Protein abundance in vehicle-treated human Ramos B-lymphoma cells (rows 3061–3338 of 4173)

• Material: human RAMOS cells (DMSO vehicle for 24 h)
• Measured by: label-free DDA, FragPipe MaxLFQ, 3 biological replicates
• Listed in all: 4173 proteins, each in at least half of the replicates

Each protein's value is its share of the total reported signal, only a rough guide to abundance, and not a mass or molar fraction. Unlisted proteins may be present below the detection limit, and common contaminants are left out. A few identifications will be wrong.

rank	gene name	protein id	description	abundance (ppm)
3061	UBE3C	Q15386	Ubiquitin-protein ligase E3C	19
3062	VPS51	Q9UID3	Vacuolar protein sorting-associated protein 51 homolog	19
3063	CEP41	Q9BYV8	Centrosomal protein of 41 kDa	19
3064	LRCH4	O75427	Leucine-rich repeat and calponin homology domain-containing protein 4	19
3065	EGLN1	Q9GZT9	Egl nine homolog 1	19
3066	NCBP3	Q53F19	Nuclear cap-binding protein subunit 3	19
3067	AHCYL2	Q96HN2	Adenosylhomocysteinase 3	19
3068	MED15	Q96RN5	Mediator of RNA polymerase II transcription subunit 15	19
3069	ACSL5	Q9ULC5	Long-chain-fatty-acid--CoA ligase 5	19
3070	RSRC1	Q96IZ7	Serine/Arginine-related protein 53	19
3071	PIP4P1	Q86T03	Type 1 phosphatidylinositol 4,5-bisphosphate 4-phosphatase	19
3072	MARK3	P27448	MAP/microtubule affinity-regulating kinase 3	19
3073	NSMCE2	Q96MF7	E3 SUMO-protein ligase NSE2	19
3074	NDUFB7	P17568	NADH dehydrogenase [ubiquinone] 1 beta subcomplex subunit 7	19
3075	KIF11	P52732	Kinesin-like protein KIF11	19
3076	ORC5	O43913	Origin recognition complex subunit 5	19
3077	WASH3P	C4AMC7	Putative WAS protein family homolog 3	19
3078	RABGGTA	Q92696	Geranylgeranyl transferase type-2 subunit alpha	19
3079	ABLIM1	O14639	Actin-binding LIM protein 1	19
3080	BAX	Q07812	Apoptosis regulator BAX	19
3081	MALSU1	Q96EH3	Mitochondrial assembly of ribosomal large subunit protein 1	19
3082	GNPAT	O15228	Dihydroxyacetone phosphate acyltransferase	19
3083	ABR	Q12979	Active breakpoint cluster region-related protein	19
3084	ARL6	Q9H0F7	ADP-ribosylation factor-like protein 6	19
3085	TBPL1	P62380	TATA box-binding protein-like 1	19
3086	FAM111A	Q96PZ2	Serine protease FAM111A	19
3087	DHX16	O60231	Pre-mRNA-splicing factor ATP-dependent RNA helicase DHX16	19
3088	RSF1	Q96T23	Remodeling and spacing factor 1	19
3089	SLC25A15	Q9Y619	Mitochondrial ornithine transporter 1	19
3090	CMC1	Q7Z7K0	COX assembly mitochondrial protein homolog	19
3091	PDPR	Q8NCN5	Pyruvate dehydrogenase phosphatase regulatory subunit, mitochondrial	19
3092	EHMT1	Q9H9B1	Histone-lysine N-methyltransferase EHMT1	19
3093	ADAM17	P78536	Disintegrin and metalloproteinase domain-containing protein 17	18
3094	GTF3C2	Q8WUA4	General transcription factor 3C polypeptide 2	18
3095	S100A9	P06702	Protein S100-A9	18
3096	ACSF2	Q96CM8	Medium-chain acyl-CoA ligase ACSF2, mitochondrial	18
3097	FHOD1	Q9Y613	FH1/FH2 domain-containing protein 1	18
3098	ACAP1	Q15027	Arf-GAP with coiled-coil, ANK repeat and PH domain-containing protein 1	18
3099	STX8	Q9UNK0	Syntaxin-8	18
3100	MPHOSPH8	Q99549	M-phase phosphoprotein 8	18
3101	NCK1	P16333	SH2/SH3 adapter protein NCK1	18
3102	MTF2	Q9Y483	Metal-response element-binding transcription factor 2	18
3103	EXOC2	Q96KP1	Exocyst complex component 2	18
3104	NSRP1	Q9H0G5	Nuclear speckle splicing regulatory protein 1	18
3105	PLEKHA2	Q9HB19	Pleckstrin homology domain-containing family A member 2	18
3106	PRORP	O15091	Mitochondrial ribonuclease P catalytic subunit	18
3107	CRELD2	Q6UXH1	Protein disulfide isomerase CRELD2	18
3108	RCC1L	Q96I51	RCC1-like G exchanging factor-like protein	18
3109	SUGP1	Q8IWZ8	SURP and G-patch domain-containing protein 1	18
3110	MBLAC2	Q68D91	Acyl-coenzyme A thioesterase MBLAC2	18
3111	KIF15	Q9NS87	Kinesin-like protein KIF15	18
3112	TBC1D23	Q9NUY8	TBC1 domain family member 23	18
3113	IGHD	P01880	Immunoglobulin heavy constant delta	18
3114	BPGM	P07738	Bisphosphoglycerate mutase	18
3115	LRSAM1	Q6UWE0	E3 ubiquitin-protein ligase LRSAM1	18
3116	ACYP2	P14621	Acylphosphatase-2	18
3117	GNB1L	Q9BYB4	Guanine nucleotide-binding protein subunit beta-like protein 1	18
3118	SRGAP2	O75044	SLIT-ROBO Rho GTPase-activating protein 2	18
3119	SPEN	Q96T58	Msx2-interacting protein	18
3120	POMP	Q9Y244	Proteasome maturation protein	18
3121	WDR48	Q8TAF3	WD repeat-containing protein 48	18
3122	DNMBP	Q6XZF7	Dynamin-binding protein	18
3123	AFG2A	Q8NB90	ATPase family gene 2 protein homolog A	18
3124	GTF3C5	Q9Y5Q8	General transcription factor 3C polypeptide 5	18
3125	TBC1D22A	Q8WUA7	TBC1 domain family member 22A	18
3126	WTAP	Q15007	Pre-mRNA-splicing regulator WTAP	18
3127	NUB1	Q9Y5A7	NEDD8 ultimate buster 1	18
3128	CSTF2T	Q9H0L4	Cleavage stimulation factor subunit 2 tau variant	18
3129	RNF114	Q9Y508	E3 ubiquitin-protein ligase RNF114	18
3130	NBEAL2	Q6ZNJ1	Neurobeachin-like protein 2	18
3131	FOXK2	Q01167	Forkhead box protein K2	18
3132	STAG2	Q8N3U4	Cohesin subunit SA-2	18
3133	ZMIZ2	Q8NF64	Zinc finger MIZ domain-containing protein 2	18
3134	CHEK2	O96017	Serine/threonine-protein kinase Chk2	18
3135	BCS1L	Q9Y276	Mitochondrial chaperone BCS1	18
3136	NDUFAF3	Q9BU61	NADH dehydrogenase [ubiquinone] 1 alpha subcomplex assembly factor 3	18
3137	CHAC2	Q8WUX2	Glutathione-specific gamma-glutamylcyclotransferase 2	18
3138	PPIL2	Q13356	RING-type E3 ubiquitin-protein ligase PPIL2	18
3139	INPP5B	P32019	Type II inositol 1,4,5-trisphosphate 5-phosphatase	18
3140	WRNIP1	Q96S55	ATPase WRNIP1	18
3141	WDR74	Q6RFH5	WD repeat-containing protein 74	18
3142	XAB2	Q9HCS7	Pre-mRNA-splicing factor SYF1	18
3143	CAPN7	Q9Y6W3	Calpain-7	18
3144	CFAP298	P57076	Cilia- and flagella-associated protein 298	18
3145	VPS16	Q9H269	Vacuolar protein sorting-associated protein 16 homolog	18
3146	FPGS	Q05932	Folylpolyglutamate synthase, mitochondrial	18
3147	ORC3	Q9UBD5	Origin recognition complex subunit 3	18
3148	AGA	P20933	N(4)-(beta-N-acetylglucosaminyl)-L-asparaginase	18
3149	NEK7	Q8TDX7	Serine/threonine-protein kinase Nek7	18
3150	PPP4R2	Q9NY27	Serine/threonine-protein phosphatase 4 regulatory subunit 2	18
3151	QDPR	P09417	Dihydropteridine reductase	18
3152	B3GAT3	O94766	Galactosylgalactosylxylosylprotein 3-beta-glucuronosyltransferase 3	18
3153	MEMO1	Q9Y316	Protein MEMO1	18
3154	PDPK1	O15530	3-phosphoinositide-dependent protein kinase 1	18
3155	COQ8B	Q96D53	Atypical kinase COQ8B, mitochondrial	18
3156	RARS2	Q5T160	Probable arginine--tRNA ligase, mitochondrial	17
3157	HINT3	Q9NQE9	Adenosine 5'-monophosphoramidase HINT3	17
3158	COG8	Q96MW5	Conserved oligomeric Golgi complex subunit 8	17
3159	MKLN1	Q9UL63	Muskelin	17
3160	KIFBP	Q96EK5	KIF-binding protein	17
3161	POLR3E	Q9NVU0	DNA-directed RNA polymerase III subunit RPC5	17
3162	ARL8A	Q96BM9	ADP-ribosylation factor-like protein 8A	17
3163	URI1	O94763	Unconventional prefoldin RPB5 interactor 1	17
3164	MTHFR	P42898	Methylenetetrahydrofolate reductase (NADPH)	17
3165	PLXNB2	O15031	Plexin-B2	17
3166	HELLS	Q9NRZ9	Lymphoid-specific helicase	17
3167	METTL14	Q9HCE5	N(6)-adenosine-methyltransferase non-catalytic subunit METTL14	17
3168	TRIM26	Q12899	Tripartite motif-containing protein 26	17
3169	CTDSPL2	Q05D32	CTD small phosphatase-like protein 2	17
3170	INTS13	Q9NVM9	Integrator complex subunit 13	17
3171	NIPBL	Q6KC79	Nipped-B-like protein	17
3172	RIOX2	Q8IUF8	Ribosomal oxygenase 2	17
3173	TRMT2A	Q8IZ69	tRNA (uracil-5-)-methyltransferase homolog A	17
3174	ATP6V0A2	Q9Y487	V-type proton ATPase 116 kDa subunit a 2	17
3175	OVCA2	Q8WZ82	Esterase OVCA2	17
3176	GGPS1	O95749	Geranylgeranyl pyrophosphate synthase	17
3177	VMA12	Q8N511	Vacuolar ATPase assembly protein VMA12	17
3178	SLAIN2	Q9P270	SLAIN motif-containing protein 2	17
3179	TBC1D13	Q9NVG8	TBC1 domain family member 13	17
3180	DHX33	Q9H6R0	ATP-dependent RNA helicase DHX33	17
3181	URB1	O60287	Nucleolar pre-ribosomal-associated protein 1	17
3182	HEATR5B	Q9P2D3	HEAT repeat-containing protein 5B	17
3183	NELFE	P18615	Negative elongation factor E	17
3184	MAD1L1	Q9Y6D9	Mitotic spindle assembly checkpoint protein MAD1	17
3185	CMTR1	Q8N1G2	Cap-specific mRNA (nucleoside-2'-O-)-methyltransferase 1	17
3186	GHDC	Q8N2G8	GH3 domain-containing protein	17
3187	BRAT1	Q6PJG6	Integrator complex assembly factor BRAT1	17
3188	RBPJ	Q06330	Recombining binding protein suppressor of hairless	17
3189	EIF2AK3	Q9NZJ5	Eukaryotic translation initiation factor 2-alpha kinase 3	17
3190	RTF2	Q9BY42	Replication termination factor 2	17
3191	MED13	Q9UHV7	Mediator of RNA polymerase II transcription subunit 13	17
3192	POLR2I	P36954	DNA-directed RNA polymerase II subunit RPB9	17
3193	XPO4	Q9C0E2	Exportin-4	17
3194	GMIP	Q9P107	GEM-interacting protein	17
3195	RUFY1	Q96T51	RUN and FYVE domain-containing protein 1	17
3196	ITPR1	Q14643	Inositol 1,4,5-trisphosphate-gated calcium channel ITPR1	17
3197	STRN4	Q9NRL3	Striatin-4	17
3198	DICER1	Q9UPY3	Endoribonuclease Dicer	17
3199	TTI1	O43156	TELO2-interacting protein 1 homolog	17
3200	VPS36	Q86VN1	Vacuolar protein-sorting-associated protein 36	17
3201	POGZ	Q7Z3K3	Pogo transposable element with ZNF domain	17
3202	UBE2S	Q16763	Ubiquitin-conjugating enzyme E2 S	17
3203	ZNF330	Q9Y3S2	Zinc finger protein 330	17
3204	CBX8	Q9HC52	Chromobox protein homolog 8	17
3205	DTX1	Q86Y01	E3 ubiquitin-protein ligase DTX1	17
3206	MTMR1	Q13613	Phosphatidylinositol-3-phosphate phosphatase MTMR1	17
3207	CNPY3	Q9BT09	Protein canopy homolog 3	17
3208	DEF6	Q9H4E7	Differentially expressed in FDCP 6 homolog	17
3209	GALK2	Q01415	N-acetylgalactosamine kinase	17
3210	SEL1L3	Q68CR1	Protein sel-1 homolog 3	17
3211	KDM2A	Q9Y2K7	Lysine-specific demethylase 2A	17
3212	PBK	Q96KB5	Lymphokine-activated killer T-cell-originated protein kinase	17
3213	EEA1	Q15075	Early endosome antigen 1	17
3214	LENG8	Q96PV6	Leukocyte receptor cluster member 8	17
3215	MRPL35	Q9NZE8	Large ribosomal subunit protein bL35m	17
3216	ZNF800	Q2TB10	Zinc finger protein 800	17
3217	IQGAP2	Q13576	Ras GTPase-activating-like protein IQGAP2	17
3218	BUD13	Q9BRD0	BUD13 homolog	17
3219	SAP130	Q9H0E3	Histone deacetylase complex subunit SAP130	17
3220	MYO5A	Q9Y4I1	Unconventional myosin-Va	17
3221	NCOA7	Q8NI08	Nuclear receptor coactivator 7	17
3222	B4GALT3	O60512	Beta-1,4-galactosyltransferase 3	17
3223	AAR2	Q9Y312	Protein AAR2 homolog	16
3224	KATNB1	Q9BVA0	Katanin p80 WD40 repeat-containing subunit B1	16
3225	AGK	Q53H12	Acylglycerol kinase, mitochondrial	16
3226	TXNL4B	Q9NX01	Thioredoxin-like protein 4B	16
3227	SP140L	Q9H930	Nuclear body protein SP140-like protein	16
3228	CHAF1B	Q13112	Chromatin assembly factor 1 subunit B	16
3229	FNDC3A	Q9Y2H6	Fibronectin type-III domain-containing protein 3A	16
3230	TBCC	Q15814	Tubulin-specific chaperone C	16
3231	DIP2B	Q9P265	Disco-interacting protein 2 homolog B	16
3232	CDKN1B	P46527	Cyclin-dependent kinase inhibitor 1B	16
3233	BACH2	Q9BYV9	Transcription regulator protein BACH2	16
3234	PREPL	Q4J6C6	Prolyl endopeptidase-like	16
3235	MAP7D1	Q3KQU3	MAP7 domain-containing protein 1	16
3236	NUBP1	P53384	Cytosolic Fe-S cluster assembly factor NUBP1	16
3237	CCZ1B	P86790	Vacuolar fusion protein CCZ1 homolog B	16
3238	BLOC1S3	Q6QNY0	Biogenesis of lysosome-related organelles complex 1 subunit 3	16
3239	ALAD	P13716	Delta-aminolevulinic acid dehydratase	16
3240	RPAP1	Q9BWH6	RNA polymerase II-associated protein 1	16
3241	ITCH	Q96J02	E3 ubiquitin-protein ligase Itchy homolog	16
3242	ARHGAP25	P42331	Rho GTPase-activating protein 25	16
3243	AMPD3	Q01432	AMP deaminase 3	16
3244	TOR1AIP2	Q8NFQ8	Torsin-1A-interacting protein 2	16
3245	RMDN3	Q96TC7	Regulator of microtubule dynamics protein 3	16
3246	DAXX	Q9UER7	Death domain-associated protein 6	16
3247	AKAP9	Q99996	A-kinase anchor protein 9	16
3248	MICAL1	Q8TDZ2	[F-actin]-monooxygenase MICAL1	16
3249	GMPPA	Q96IJ6	Mannose-1-phosphate guanylyltransferase regulatory subunit alpha	16
3250	CWC27	Q6UX04	Spliceosome-associated protein CWC27 homolog	16
3251	INTS14	Q96SY0	Integrator complex subunit 14	16
3252	FRMD8	Q9BZ67	FERM domain-containing protein 8	16
3253	GGA3	Q9NZ52	ADP-ribosylation factor-binding protein GGA3	16
3254	ASL	P04424	Argininosuccinate lyase	16
3255	CARS2	Q9HA77	Probable cysteine--tRNA ligase, mitochondrial	16
3256	ATP6AP2	O75787	Renin receptor	16
3257	BACC1	Q8IXM2	BPTF-associated chromatin complex component 1	16
3258	SMAD4	Q13485	Mothers against decapentaplegic homolog 4	16
3259	NARS2	Q96I59	Asparaginyl-tRNA synthetase	16
3260	TTC5	Q8N0Z6	Tetratricopeptide repeat protein 5	16
3261	DCAF11	Q8TEB1	DDB1- and CUL4-associated factor 11	16
3262	PPM1F	P49593	Protein phosphatase 1F	16
3263	HLA-DPA1	P20036	HLA class II histocompatibility antigen, DP alpha 1 chain	16
3264	GTF3C1	Q12789	General transcription factor 3C polypeptide 1	16
3265	PTER	Q96BW5	N-acetyltaurine hydrolase	16
3266	ANKS1A	Q92625	Ankyrin repeat and SAM domain-containing protein 1A	16
3267	COG3	Q96JB2	Conserved oligomeric Golgi complex subunit 3	16
3268	SNRPGP15	A8MWD9	Putative small nuclear ribonucleoprotein G-like protein 15	16
3269	RIOX1	Q9H6W3	Ribosomal oxygenase 1	16
3270	INTS11	Q5TA45	Integrator complex subunit 11	16
3271	PPP1R9B	Q96SB3	Neurabin-2	16
3272	APOBEC3F	Q8IUX4	DNA dC->dU-editing enzyme APOBEC-3F	16
3273	PIP5K1A	Q99755	Phosphatidylinositol 4-phosphate 5-kinase type-1 alpha	16
3274	BCL2L11	O43521	Bcl-2-like protein 11	16
3275	CIT	O14578	Citron Rho-interacting kinase	16
3276	HIBADH	P31937	3-hydroxyisobutyrate dehydrogenase, mitochondrial	16
3277	PIP4K2A	P48426	Phosphatidylinositol 5-phosphate 4-kinase type-2 alpha	16
3278	ITPR3	Q14573	Inositol 1,4,5-trisphosphate-gated calcium channel ITPR3	16
3279	FAM111B	Q6SJ93	Serine protease FAM111B	16
3280	ABI3	Q9P2A4	ABI gene family member 3	16
3281	DAD1	P61803	Dolichyl-diphosphooligosaccharide--protein glycosyltransferase subunit DAD1	16
3282	PIK3CD	O00329	Phosphatidylinositol 4,5-bisphosphate 3-kinase catalytic subunit delta isoform	16
3283	NOP9	Q86U38	Nucleolar protein 9	16
3284	FUCA1	P04066	Tissue alpha-L-fucosidase	16
3285	NLE1	Q9NVX2	Notchless protein homolog 1	16
3286	AFDN	P55196	Afadin	16
3287	VPS18	Q9P253	Vacuolar protein sorting-associated protein 18 homolog	16
3288	NAXE	Q8NCW5	NAD(P)H-hydrate epimerase	16
3289	SLC12A2	P55011	Solute carrier family 12 member 2	16
3290	SLC38A1	Q9H2H9	Sodium-coupled neutral amino acid symporter 1	16
3291	RASAL3	Q86YV0	RAS protein activator like-3	16
3292	INTS1	Q8N201	Integrator complex subunit 1	16
3293	SLBP	Q14493	Histone RNA hairpin-binding protein	16
3294	MED17	Q9NVC6	Mediator of RNA polymerase II transcription subunit 17	16
3295	ATM	Q13315	Serine-protein kinase ATM	16
3296	TANK	Q92844	TRAF family member-associated NF-kappa-B activator	16
3297	GTF3C4	Q9UKN8	General transcription factor 3C polypeptide 4	16
3298	CUSTOS	Q96C57	Protein CUSTOS	16
3299	MON1B	Q7L1V2	Vacuolar fusion protein MON1 homolog B	16
3300	KDM4B	O94953	Lysine-specific demethylase 4B	16
3301	TTF2	Q9UNY4	Transcription termination factor 2	16
3302	CDK7	P50613	Cyclin-dependent kinase 7	16
3303	GAMT	Q14353	Guanidinoacetate N-methyltransferase	16
3304	SLC4A2	P04920	Anion exchange protein 2	16
3305	DBT	P11182	Lipoamide acyltransferase component of branched-chain alpha-keto acid dehydrogenase complex, mitochondrial	16
3306	CDCA8	Q53HL2	Borealin	16
3307	TAF6	P49848	Transcription initiation factor TFIID subunit 6	16
3308	RRAS2	P62070	Ras-related protein R-Ras2	16
3309	PHF3	Q92576	PHD finger protein 3	15
3310	RALGAPB	Q86X10	Ral GTPase-activating protein subunit beta	15
3311	SLC25A32	Q9H2D1	Solute carrier family 25 member 32	15
3312	SIPA1	Q96FS4	Signal-induced proliferation-associated protein 1	15
3313	SCLY	Q96I15	Selenocysteine lyase	15
3314	FGD3	Q5JSP0	FYVE, RhoGEF and PH domain-containing protein 3	15
3315	LTN1	O94822	E3 ubiquitin-protein ligase listerin	15
3316	GID8	Q9NWU2	Glucose-induced degradation protein 8 homolog	15
3317	CDC23	Q9UJX2	Cell division cycle protein 23 homolog	15
3318	MIDEAS	Q6PJG2	Mitotic deacetylase-associated SANT domain protein	15
3319	RPTOR	Q8N122	Regulatory-associated protein of mTOR	15
3320	NME7	Q9Y5B8	Nucleoside diphosphate kinase homolog 7	15
3321	ANKZF1	Q9H8Y5	tRNA endonuclease ANKZF1	15
3322	INTS7	Q9NVH2	Integrator complex subunit 7	15
3323	NUMB	P49757	Protein numb homolog	15
3324	TNIP1	Q15025	TNFAIP3-interacting protein 1	15
3325	MORC2	Q9Y6X9	ATPase MORC2	15
3326	RASSF6	Q6ZTQ3	Ras association domain-containing protein 6	15
3327	BABAM2	Q9NXR7	BRISC and BRCA1-A complex member 2	15
3328	TRUB1	Q8WWH5	Pseudouridylate synthase TRUB1	15
3329	PAIP2B	Q9ULR5	Polyadenylate-binding protein-interacting protein 2B	15
3330	USP36	Q9P275	Ubiquitin carboxyl-terminal hydrolase 36	15
3331	TIMMDC1	Q9NPL8	Complex I assembly factor TIMMDC1, mitochondrial	15
3332	NDC80	O14777	Kinetochore protein NDC80 homolog	15
3333	EXOSC8	Q96B26	Exosome complex component RRP43	15
3334	YEATS4	O95619	YEATS domain-containing protein 4	15
3335	MTFP1	Q9UDX5	Mitochondrial fission process protein 1	15
3336	DIS3L2	Q8IYB7	DIS3-like exonuclease 2	15
3337	RBM12B	Q8IXT5	RNA-binding protein 12B	15
3338	VMP1	Q96GC9	Vacuole membrane protein 1	15